## Homo sapiens Synaptojanin-2 (SYNJ2) (entries 1 to 187 of 374)

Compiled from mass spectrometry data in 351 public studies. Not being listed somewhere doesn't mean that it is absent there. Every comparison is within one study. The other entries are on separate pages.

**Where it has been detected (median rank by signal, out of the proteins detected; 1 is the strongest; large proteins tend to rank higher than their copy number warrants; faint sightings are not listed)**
- SNU-423 cells	no. 680 of 6600 (1 study)
- TIG-3 cells	no. 700 of 6700 (1 study)
- chorionic villi	no. 390 of 1500 (1 study)
- GAMG cells	no. 830 of 7000 (2 studies, 700 to 970)
- LM2 cells	no. 900 of 7400 (1 study)
- fibroblasts (Homo sapiens with Murine respirovirus)	no. 1000 of 7300 (1 study)
- fibroblasts	no. 1000 of 7000 (2 studies, 980 to 1100)
- MDA-MB-231-LM2 cells	no. 1000 of 5600 (1 study)
- Hep3B2.1-7 cells	no. 1100 of 6600 (1 study)
- 1BR3-hTERT cells	no. 1200 of 7400 (1 study)
- osteoblasts	no. 1200 of 7100 (1 study)
- germinal vesicle oocytes	no. 1300 of 6000 (1 study)
- HFFF-TERT fibroblasts (Homo sapiens with human cytomegalovirus)	no. 1300 of 5800 (1 study)
- LX-2 cells	no. 1600 of 7300 (2 studies, 1500 to 1600)
- hTERT RPE-1 cells	no. 1600 of 7100 (3 studies, 800 to 2100)
- SNU-387 cells	no. 1700 of 6300 (2 studies, 820 to 2600)
- kidney tubular epithelial cells	no. 2100 of 9200 (1 study)
- mesangial cells	no. 1800 of 6800 (1 study)
- HepaRG cells	no. 1100 of 2400 (1 study)
- bone marrow stromal stem cells	no. 1400 of 3700 (1 study)
- HFFF-TERT fibroblasts	no. 1900 of 6900 (2 studies, 1600 to 2200)
- PSN1 cells	no. 2200 of 8900 (1 study)
- THP-1 macrophages (Homo sapiens with Vaccinia virus)	no. 2000 of 7200 (1 study)
- HFFF-TERT fibroblasts (Homo sapiens with Vaccinia virus)	no. 2000 of 6900 (2 studies, 1700 to 2300)
- entorhinal cortex	no. 1700 of 4800 (1 study)
- colorectal tumor	no. 2500 of 10000 (1 study)
- SK-OV-3 cells	no. 1500 of 3900 (3 studies, 1400 to 2500)
- KM12L4a cells	no. 1900 of 5600 (1 study)
- HT-1080 cells	no. 2300 of 8500 (2 studies, 2200 to 2400)
- GSC456 glioblastoma stem cells	no. 2100 of 7000 (1 study)
- mesenchymal stem cells	no. 2100 of 6900 (2 studies, 2000 to 2200)
- THP-1 macrophages	no. 1900 of 5100 (2 studies, 1800 to 1900)
- BT-549 cells	no. 2300 of 7200 (2 studies, 1400 to 3200)
- umbilical vein endothelial cells	no. 2100 of 5900 (3 studies, 540 to 2400)
- HFFF-TERT fibroblasts (Homo sapiens with Human betaherpesvirus 5)	no. 2300 of 7000 (2 studies)
- U-87 MG cells	no. 2500 of 7900 (2 studies, 1600 to 3400)
- bone marrow mesenchymal stem cells	no. 2100 of 5500 (2 studies, 2000 to 2200)
- MRC-5 cells (Homo sapiens with Simian adenovirus Y25 with Severe acute respiratory syndrome coronavirus 2)	no. 2200 of 5900 (1 study)
- giant cell tumor of bone cells	no. 2400 of 7000 (1 study)
- MRC-5 cells	no. 2000 of 4700 (2 studies, 1700 to 2200)
- iPSC-derived astrocytes (Homo sapiens with JC polyomavirus)	no. 2500 of 7600 (1 study)
- SK-MEL-28 cells	no. 3000 of 11000 (1 study)
- dermal microvascular endothelial cells	no. 2400 of 6700 (2 studies, 1500 to 3200)
- SaOS-2 cells	no. 2500 of 7000 (1 study)
- exocrine pancreas parenchyma	no. 2300 of 5900 (1 study)
- RPTEC/TERT1 cells	no. 1900 of 4000 (1 study)
- MDA-MB-231 cells	no. 2300 of 5800 (20 studies, middle half 1700 to 2600)
- lung microvascular endothelial cells	no. 2000 of 4600 (1 study)
- foreskin fibroblasts	no. 2600 of 7200 (1 study)
- ARPE-19 cells	no. 2800 of 8300 (1 study)
- aortic endothelial cells	no. 2800 of 8600 (1 study)
- HUVEC	no. 2700 of 7500 (4 studies, 2600 to 3400)
- SUM159PT cells	no. 2400 of 6000 (4 studies, 1200 to 3200)
- SKOV3-IP1 cells	no. 2500 of 6300 (1 study)
- HUVEC-CS cells	no. 2400 of 5900 (1 study)
- kidney endothelial cells	no. 2900 of 8500 (1 study)
- EA.hy926 cells	no. 2800 of 7900 (2 studies, 2000 to 3600)
- neutrophils	no. 1700 of 2800 (1 study)
- MD55A3 cells	no. 2800 of 7700 (1 study)
- dermal fibroblasts	no. 2500 of 5800 (7 studies, 1700 to 3800)
- brain endothelial cells	no. 3000 of 8500 (1 study)
- coronary artery endothelial cells	no. 2300 of 4800 (1 study)
- lung endothelial cells	no. 3100 of 8500 (1 study)
- HCCLM3 cells	no. 2600 of 5800 (1 study)
- valve interstitial cells	no. 2900 of 7600 (1 study)
- HFE145 cells	no. 1700 of 2400 (1 study)
- DKFZ-BT40 cells	no. 2600 of 5600 (1 study)
- cancer cell lines	no. 2800 of 6600 (1 study)
- Calu-3 cells (Homo sapiens with Severe acute respiratory syndrome coronavirus 2)	no. 3000 of 7400 (3 studies, 2200 to 5100)
- white matter	no. 2400 of 4700 (2 studies, 1000 to 3700)
- 2-cell embryo	no. 2700 of 6100 (1 study)
- BT40 cells	no. 2400 of 4600 (1 study)
- blastocyst	no. 2600 of 5800 (1 study)
- cardiac endothelial cells	no. 3200 of 8400 (1 study)
- U251 cells	no. 2900 of 6600 (2 studies, 1900 to 3800)
- coronary artery smooth muscle cells	no. 2200 of 4000 (1 study)
- T47D cells	no. 2800 of 6200 (2 studies, 2700 to 2900)
- HepG2 cells	no. 3000 of 7400 (14 studies, middle half 2400 to 3700)
- SK-BR-3 cells	no. 2600 of 5600 (1 study)
- Hs 578T cells	no. 2700 of 5600 (2 studies, 2300 to 3000)
- skin fibroblasts	no. 2300 of 4100 (3 studies, 1400 to 4300)
- fibroblasts (Homo sapiens with human cytomegalovirus)	no. 2900 of 6600 (1 study)
- HFF-1 cells	no. 3000 of 7200 (2 studies, 2700 to 3400)
- osteosarcoma cells	no. 3000 of 7100 (1 study)
- VL-17A cells	no. 2800 of 6100 (1 study)
- placenta barrier model	no. 3000 of 7000 (1 study)
- endothelial cells	no. 2400 of 4300 (1 study)
- KGN cells	no. 2300 of 3800 (2 studies, 2100 to 2400)
- K029A cells	no. 2900 of 6300 (1 study)
- MFM223 and MDA-MB-231 cells	no. 3100 of 6900 (1 study)
- dermal lymphatic endothelial cells	no. 2600 of 4600 (1 study)
- PC-3 cells	no. 3100 of 6600 (8 studies, middle half 2600 to 3400)
- hepatic stellate cells	no. 3000 of 6400 (1 study)
- DKFZ-BT66 cells	no. 2900 of 5700 (1 study)
- cerebral cortex	no. 2600 of 4700 (2 studies, 1300 to 4000)
- BJ-5ta cells	no. 3000 of 6400 (1 study)
- renal proximal tubular epithelial cells (Homo sapiens with BK polyomavirus)	no. 3300 of 7500 (1 study)
- 1321N1 cells	no. 4000 of 11000 (1 study)
- NCI-H1568 cells	no. 3200 of 7200 (1 study)
- blood outgrowth endothelial cells	no. 3500 of 8300 (1 study)
- luminal progenitor cells	no. 2900 of 5800 (1 study)
- cancer-associated fibroblasts	no. 3200 of 6700 (2 studies, 2000 to 4400)
- BT-474 cells	no. 3400 of 7700 (2 studies, 2600 to 4300)
- HT-29 cells	no. 3600 of 8300 (4 studies, 2800 to 4600)
- DAOY cells	no. 3000 of 5900 (2 studies, 2900 to 3100)
- Panc 10.05 cells	no. 2900 of 5500 (1 study)
- SCC13 cells	no. 2600 of 4400 (1 study)
- HaCaT cells	no. 3600 of 8400 (3 studies, 3400 to 4800)
- renal proximal tubular epithelial cells	no. 3400 of 7500 (1 study)
- ovarian tumor	no. 3400 of 7300 (1 study)
- heart left ventricle	no. 2900 of 5300 (2 studies, 480 to 5300)
- MIA PaCa-2 cells	no. 3100 of 6100 (2 studies, 2000 to 4200)
- soleus muscle	no. 3100 of 5800 (1 study)
- T-ALL cells	no. 3500 of 7500 (1 study)
- brain microvascular endothelial cells	no. 2800 of 4900 (5 studies, 1800 to 3200)
- fibroblasts (Homo sapiens with Human betaherpesvirus 5)	no. 3400 of 6900 (1 study)
- liver endothelial cells	no. 3700 of 8400 (1 study)
- AsPC-1 cells	no. 3300 of 6700 (1 study)
- MCF7 and T47D cells	no. 3500 of 7400 (1 study)
- hCMEC/D3 cells	no. 3000 of 5500 (2 studies, 1500 to 4600)
- HFFF2 cells	no. 3400 of 6700 (1 study)
- HaCaT cells (Homo sapiens with Human alphaherpesvirus 1)	no. 3400 of 6600 (1 study)
- sperm	no. 3400 of 6800 (2 studies, 2300 to 4500)
- T24 cells	no. 3700 of 7700 (2 studies, 3300 to 4000)
- liver sinusoidal endothelial cells	no. 3500 of 6800 (1 study)
- colon organoids	no. 3100 of 5400 (2 studies, 1900 to 4300)
- pancreas	no. 3400 of 6400 (2 studies, 2500 to 4200)
- MCF-7 cells	no. 3500 of 6900 (7 studies, 840 to 5200)
- GP2d cells	no. 3500 of 6700 (1 study)
- glioblastoma cells	no. 4000 of 8700 (2 studies, 3000 to 4900)
- PANC-1 cells	no. 3600 of 7200 (4 studies, 1900 to 3800)
- D283 Med cells	no. 4200 of 9600 (1 study)
- SW1990 cells	no. 3600 of 7000 (1 study)
- HFFF2 cells (Homo sapiens with Human betaherpesvirus 5)	no. 3600 of 6800 (1 study)
- VCaP cells	no. 3400 of 6300 (2 studies, 3300 to 3500)
- K562 cells	no. 3700 of 7100 (4 studies, 720 to 4300)
- embryonic stem cells	no. 4300 of 9000 (1 study)
- NCI-H660 cells	no. 4400 of 9500 (1 study)
- LS1034 cells	no. 4000 of 7900 (1 study)
- pancreatic cancer cells	no. 3800 of 7000 (2 studies, 2100 to 5500)
- KM12SM cells	no. 3700 of 6700 (1 study)
- HFF-1 cells (Homo sapiens with Human betaherpesvirus 5)	no. 3200 of 5100 (1 study)
- U937 cells	no. 3700 of 6400 (3 studies, 1400 to 4600)
- gingival fibroblasts (Homo sapiens with Human alphaherpesvirus 1)	no. 3300 of 5200 (1 study)
- U2OS cells	no. 4000 of 7700 (6 studies, 2700 to 5200)
- SU.86.86 cells	no. 4100 of 7900 (1 study)
- A375 cells	no. 3900 of 7100 (6 studies, 2300 to 5200)
- A-498 cells	no. 4000 of 7400 (1 study)
- glioma stem cells	no. 4300 of 8500 (2 studies, 4200 to 4400)
- bone marrow mesenchymal stromal cells	no. 3600 of 5800 (1 study)
- A549-ACE2 cells (Homo sapiens with Severe acute respiratory syndrome coronavirus 2)	no. 3700 of 6300 (1 study)
- LS180 cells	no. 4900 of 11000 (1 study)
- HPAC cells	no. 3700 of 6100 (1 study)
- Huh7 cells	no. 4500 of 9000 (4 studies, 2800 to 4800)
- DLD-1 cells	no. 4500 of 8900 (3 studies, 4400 to 5300)
- SW1463 cells	no. 4400 of 8600 (1 study)
- colon cancer cells	no. 3700 of 6100 (1 study)
- pancreatic stroma	no. 3500 of 5300 (1 study)
- A549-ACE2 cells	no. 3800 of 6300 (1 study)
- articular chondrocytes	no. 4100 of 7200 (1 study)
- endothelial colony forming cells	no. 4400 of 8300 (1 study)
- colorectal cancer organoids	no. 3900 of 6200 (1 study)
- U1 cells (Homo sapiens with Human immunodeficiency virus 1)	no. 3900 of 6400 (1 study)
- Huh7 cells (Homo sapiens with SARS coronavirus)	no. 3900 of 6500 (1 study)
- hESC-derived organoids	no. 4200 of 7200 (1 study)
- A549 cells	no. 4300 of 7400 (15 studies, middle half 3300 to 4500)
- RKO cells	no. 4200 of 7000 (3 studies, 3300 to 4800)
- OPM-2 cells	no. 4500 of 8100 (1 study)
- colon goblet cells	no. 4100 of 6800 (1 study)
- prefrontal cortex	no. 4700 of 8500 (1 study)
- synovial fibroblasts	no. 3900 of 6000 (1 study)
- lentoid bodies	no. 4700 of 8700 (1 study)
- MCF10A cells	no. 4300 of 7200 (3 studies, 2700 to 4400)
- HCT116 cells	no. 4600 of 8100 (6 studies, 3400 to 5500)
- H1299 cells	no. 4400 of 7500 (2 studies, 4300 to 4500)
- MEG-01 cells	no. 4400 of 7300 (2 studies, 3600 to 5100)
- KM12C cells	no. 4200 of 6800 (1 study)
- KG-1a cells	no. 4000 of 6000 (1 study)
- urothelial cells (Homo sapiens with BK polyomavirus)	no. 4500 of 7500 (1 study)
- BT-20 cells	no. 4600 of 8100 (1 study)
- NCI-H929 cells	no. 4800 of 8500 (1 study)
- LP-1 cells	no. 4700 of 8100 (1 study)
- cervical squamous cell carcinoma cells	no. 4200 of 6300 (1 study)
- HEK293T cells	no. 4500 of 7400 (6 studies, 4200 to 6400)
- HEK293 cells	no. 4600 of 7700 (12 studies, middle half 3100 to 4800)
- synovial membrane	no. 4400 of 7000 (1 study)
- urothelial cells	no. 4600 of 7500 (1 study)